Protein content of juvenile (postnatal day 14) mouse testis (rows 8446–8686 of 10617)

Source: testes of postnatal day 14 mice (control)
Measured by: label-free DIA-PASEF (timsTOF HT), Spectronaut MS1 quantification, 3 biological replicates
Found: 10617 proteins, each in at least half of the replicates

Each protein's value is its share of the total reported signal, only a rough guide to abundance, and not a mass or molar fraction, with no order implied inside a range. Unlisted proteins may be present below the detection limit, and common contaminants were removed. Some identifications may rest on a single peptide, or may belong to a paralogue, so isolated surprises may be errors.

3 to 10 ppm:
RIKEN cDNA 1700020N01 gene (1700020N01Rik); RIKEN cDNA 5031439G07 gene (5031439G07Rik); ATP-dependent translocase ABCB1 (Abcb1a); Broad substrate specificity ATP-binding cassette transporter ABCG2 (Abcg2); Protein ABHD14A (Abhd14a); Actin, gamma-enteric smooth muscle (Actg2); Alpha-actinin-2 (Actn2); Arf-GAP with dual PH domain-containing protein 2 (Adap2); Adiponectin receptor protein 1 (Adipor1); Actin filament-associated protein 1 (Afap1); 1-acyl-sn-glycerol-3-phosphate acyltransferase epsilon (Agpat5); Allograft inflammatory factor 1-like (Aif1l); A-kinase anchor protein 1, mitochondrial (Akap1); Polyunsaturated fatty acid lipoxygenase ALOX12 (Alox12); Polyunsaturated fatty acid 5-lipoxygenase (Alox5); Alpha-amylase 1 (Amy1); Ankyrin and armadillo repeat-containing protein (Ankar); Gamma-secretase subunit APH-1A (Aph1a); Rho GTPase-activating protein 6 (Arhgap6); ADP-ribosylation factor-like protein 5A (Arl5a); Armadillo repeat-containing protein 5 (Armc5); Armadillo-like helical domain-containing protein 3 (Armh3); Arylsulfatase K (Arsk); Arf-GAP with SH3 domain, ANK repeat and PH domain-containing protein 2 (Asap2); Alpha-tubulin N-acetyltransferase 1 (Atat1); Phospholipid-transporting ATPase IF (Atp11b); Polyamine-transporting ATPase 13A3 (Atp13a3); BBSome complex member BBS4 (Bbs4).
BC035947 protein (BC035947); Bcl-2-like protein 2 (Bcl2l2); Bcl-2-related ovarian killer protein (Bok); Peregrin (Brpf1); BTB/POZ domain-containing protein 1 (Btbd1); BTB/POZ domain-containing protein 18 (Btbd18); Phospholipid transfer protein C2CD2L (C2cd2l); Calcium-binding and spermatid-specific protein 1 (Cabs1); Calmodulin-lysine N-methyltransferase (Camkmt); Coiled-coil domain-containing protein 122 (Ccdc122); Coiled-coil domain-containing 28A (Ccdc28a); Thyroid transcription factor 1-associated protein 26 (Ccdc59); Coiled-coil domain-containing protein 83 (Ccdc83); E3 ubiquitin-protein ligase CCNB1IP1 (Ccnb1ip1); CD44 antigen (Cd44); Cadherin-11 (Cdh11); CDAN1-interacting nuclease 1 (Cdin1); Cell adhesion molecule-related/down-regulated by oncogenes (Cdon); Centromere protein Q (Cenpq); Small ribosomal subunit protein mS37 (Chchd1); Cbp/p300-interacting transactivator 1 (Cited1); H(+)/Cl(-) exchange transporter 5 (Clcn5); Claudin-5 (Cldn5); CKLF-like MARVEL transmembrane domain-containing protein 4 (Cmtm4); Metal transporter CNNM2 (Cnnm2); Probable carboxypeptidase X1 (Cpxm1); Alpha-crystallin B chain (Cryab); Cystatin domain-containing 6 (Cstdc6).
Cathepsin S (Ctss); D-2-hydroxyglutarate dehydrogenase, mitochondrial (D2hgdh); ATP-dependent DNA helicase DDX31 (Ddx31); Dynein axonemal light chain 4 (Dnal4); Protein downstream neighbor of Son (Donson); Developmental pluripotency-associated protein 4 (Dppa4); Epithelial membrane protein 2 (Emp2); Enhancer of polycomb homolog 2 (Epc2); Protein C-ets-1 (Ets1); Fatty acid desaturase 6 (Fads6); Protein FAM110A (Fam110a); Protein FAM13B (Fam13b); Membrane protein FAM174A (Fam174a); Protein FAM222B (Fam222b); Uncharacterized protein FAM241A (Fam241a); Protein FAM53C (Fam53c); Family with sequence similarity 8, member A1 (Fam8a1); F-box/LRR-repeat protein 3 (Fbxl3); F-box only protein 36 (Fbxo36); F-box only protein 46 (Fbxo46); F-box only protein 47 (Fbxo47); Protein fem-1 homolog C (Fem1c); FK506-binding protein-like (Fkbpl); Fizzy-related protein homolog (Fzr1); Polypeptide N-acetylgalactosaminyltransferase 10 (Galnt10); Polypeptide N-acetylgalactosaminyltransferase 4 (Galnt4); Beta-1,3-galactosyl-O-glycosyl-glycoprotein beta-1,6-N-acetylglucosaminyltransferase 4 (Gcnt4); GDNF family receptor alpha-2 (Gfra2).
G patch domain-containing protein 2 (Gpatch2); Glutathione S-transferase omega-2 (Gsto2); General transcription factor 3C polypeptide 6 (Gtf3c6); Guanylate cyclase soluble subunit alpha-1 (Gucy1a1); Histone deacetylase 7 (Hdac7); Histone deacetylase 8 (Hdac8); Hdc homolog, cell cycle regulator (Heca); 4-hydroxy-2-oxoglutarate aldolase, mitochondrial (Hoga1); Homeobox and leucine zipper protein Homez (Homez); Homologous recombination OB-fold protein (Hrob); Heat shock protein beta-7 (Hspb7); Interferon gamma receptor 1 (Ifngr1); Intraflagellar transport protein 20 homolog (Ift20); Intraflagellar transport protein 70B (Ift70b); Insulin-like growth factor-binding protein 6 (Igfbp6); Immunoglobulin heavy variable 14-1 (Ighv14-1); Immunoglobulin heavy variable 14-2 (Ighv14-2); Ig kappa chain V-III region PC 7043 (Igkv3-4); Immunoglobulin kappa variable 6-23 (Igkv6-23); Ig lambda-1 chain V region (Iglv1); Interferon-inducible GTPase 1 (Iigp1); Katanin p60 ATPase-containing subunit A-like 2 (Katnal2); Kazrin (Kazn); Voltage-gated potassium channel subunit beta-2 (Kcnab2); Potassium channel tetramerisation domain-containing 12b (Kctd12b); BTB/POZ domain-containing protein KCTD20 (Kctd20); Protein hinderin (Kiaa1328); Kinesin-like protein KIF14 (Kif14).
Kinesin-like protein (Kifc3); Kelch domain-containing protein 3 (Klhdc3); Kelch-like protein 15 (Klhl15); Kelch-like protein 25 (Klhl25); Lipopolysaccharide-binding protein (Lbp); Ligand-dependent nuclear receptor corepressor-like protein (Lcorl); LIM domain kinase 2 (Limk2); Protein lin-37 homolog (Lin37); Protein LLP homolog (Llph); Leucine-rich repeat-containing protein 58 (Lrrc58); LYR motif-containing protein 9 (Lyrm9); Microtubule-associated protein (Mapt); DNA helicase MCM9 (Mcm9); Multiple epidermal growth factor-like domains protein 8 (Megf8); N(6)-adenine-specific methyltransferase METTL4 (Mettl4); Macrophage galactose N-acetyl-galactosamine specific lectin 2 isoform i (Mgl2); MLX-interacting protein (Mlxip); Methionine-R-sulfoxide reductase B1 (Msrb1); Bifunctional methylenetetrahydrofolate dehydrogenase/cyclohydrolase 2, mitochondrial (Mthfd2l); Myosin, heavy polypeptide 13, skeletal muscle (Myh13); NADH dehydrogenase [ubiquinone] 1 alpha subcomplex subunit 1 (Ndufa1); Enhancer of filamentation 1 (Nedd9); NKAP domain-containing 1 (Nkapd1); Putative methyltransferase NSUN7 (Nsun7); NAD(P)H pyrophosphatase NUDT13, mitochondrial (Nudt13); Kinetochore protein Nuf2 (Nuf2); Nucleolar and spindle-associated protein 1 (Nusap1); 2'-5'-oligoadenylate synthase-like protein 2 (Oasl2).
Oligophrenin-1 (Ophn1); PACRG-like protein (Pacrgl); Protein-arginine deiminase type-4 (Padi4); Protein PAXX (Paxx); Protocadherin 7 (Pcdh7); Peptide deformylase, mitochondrial (Pdf); Phytanoyl-CoA dioxygenase domain-containing protein 1 (Phyhd1); Pyruvate kinase (Pklr); Pleckstrin homology domain-containing family A member 2 (Plekha2); Pleckstrin homology domain-containing family G member 2 (Plekhg2); Perilipin-4 (Plin4); Phospholipid transfer protein (Pltp); Serine/threonine-protein phosphatase 4 regulatory subunit 4 (Ppp4r4); PRAME-like 13 (Pramel13); Protein kinase C beta type (Prkcb); E3 ubiquitin-protein ligase parkin (Prkn); Prominin-1 (Prom1); Serine protease 23 (Prss23); Phosphatidylserine synthase 2 (Ptdss2); Prostaglandin G/H synthase 1 (Ptgs1); tRNA pseudouridine synthase-like 1 (Pusl1); Uncharacterized protein C1orf50 homolog (Q5EBG8); UPF0711 protein C18orf21 homolog (Q5XFZ0); Ras-related protein Rab-6B (Rab6b); Rab-like protein 3 (Rabl3); Ras-related C3 botulinum toxin substrate 2 (Rac2); RAF proto-oncogene serine/threonine-protein kinase (Raf1); Ras GTPase-activating protein 3 (Rasa3).
Ras-interacting protein 1 (Rasip1); Raftlin-2 (Rftn2); Ral guanine nucleotide dissociation stimulator-like 2 (Rgl2); Ribosomal oxygenase 1 (Riox1); Required for meiotic nuclear division protein 1 homolog (Rmnd1); E3 ubiquitin ligase Rnf121 (Rnf121); E3 ubiquitin-protein ligase RNF149 (Rnf149); E3 ubiquitin-protein ligase RNF6 (Rnf6); RNA-binding region-containing protein 3 (Rnpc3); Putative large ribosomal subunit protein eL32' (Rpl32-ps); Large ribosomal subunit protein eL39-like (Rpl39l); CAAX box 1 homolog A (Human) (Rtl8b); Run domain Beclin-1-interacting and cysteine-rich domain-containing protein (Rubcn); Protein S100 (S100a1); S-adenosylmethionine sensor upstream of mTORC1 (Samtor); Syndecan-3 (Sdc3); Succinate dehydrogenase assembly factor 4, mitochondrial (Sdhaf4); Ethanolaminephosphotransferase 1 (Selenoi); Semaphorin-4F (Sema4f); Serine (or cysteine) peptidase inhibitor, clade B, member 6a (Serpinb6a); SKA complex subunit 1 (Ska1); SKA complex subunit 2 (Ska2); S-phase kinase-associated protein 2 (Skp2); Peroxisomal membrane protein PMP34 (Slc25a17); High affinity copper uptake protein 1 (Slc31a1); Glucose-6-phosphate exchanger SLC37A2 (Slc37a2); Sodium-coupled neutral amino acid transporter 5 (Slc38a5); Solute carrier family 45 member 4 (Slc45a4).
Solute carrier organic anion transporter family member 3A1 (Slco3a1); Small integral membrane protein 20 (Smim20); SPARC-related modular calcium-binding protein 2 (Smoc2); Cyclic GMP-AMP phosphodiesterase SMPDL3A (Smpdl3a); E3 ubiquitin-protein ligase SMURF2 (Smurf2); Gamma-synuclein (Sncg); Spermatogenesis- and oogenesis-specific basic helix-loop-helix-containing protein 1 (Sohlh1); Nuclear autoantigen Sp-100 (Sp100); Spermatogenesis-associated protein 1 (Spata1); Splicing regulatory glutamine/lysine-rich protein 1 (Srek1); Single-stranded DNA-binding protein 3 (Ssbp3); StAR-related lipid transfer protein 3 (Stard3); Serine/threonine/tyrosine-interacting protein (Styx); Transmembrane anterior posterior transformation protein 1 (Tapt1); Transcription elongation factor A protein-like 1 (Tceal1); THO complex subunit 2 (Thoc2l); TRAF-interacting protein with FHA domain-containing protein A (Tifa); Metalloproteinase inhibitor 3 (Timp3); Thymidine kinase, cytosolic (Tk1); TM2 domain-containing protein 3 (Tm2d3); Transmembrane 9 superfamily member 1 (Tm9sf1); Transmembrane protein 127 (Tmem127); Transmembrane protein 179B (Tmem179b); Transmembrane protein 70, mitochondrial (Tmem70); TNFAIP3-interacting protein 2 (Tnip2); Mitochondrial import receptor subunit TOM6 homolog (Tomm6); Tryptase (Tpsab1); Transcriptional-regulating factor 1 (Trerf1).
Tripartite motif-containing protein 14 (Trim14); E3 ubiquitin-protein ligase TRIM21 (Trim21); E3 ubiquitin-protein ligase Trim36 (Trim36); Tetraspanin-3 (Tspan3); Tetraspanin-4 (Tspan4); Tetratricopeptide repeat protein 14 (Ttc14); Dolichyl-diphosphooligosaccharide--protein glycosyltransferase subunit TUSC3 (Tusc3); Vitamin D3 receptor (Vdr); Yae1 domain-containing 1 (Yae1d1); Protein YIPF5 (Yipf5); Ubiquitin thioesterase OTU1 (Yod1); Zinc finger CCHC domain-containing protein 10 (Zcchc10); Cellular nucleic acid binding-like protein (Zcchc13); AN1-type zinc finger protein 3 (Zfand3); Zinc finger protein 212 (Zfp212); Zinc finger protein 715 (Zfp715); Zinc finger HIT domain-containing protein 2 (Znhit2).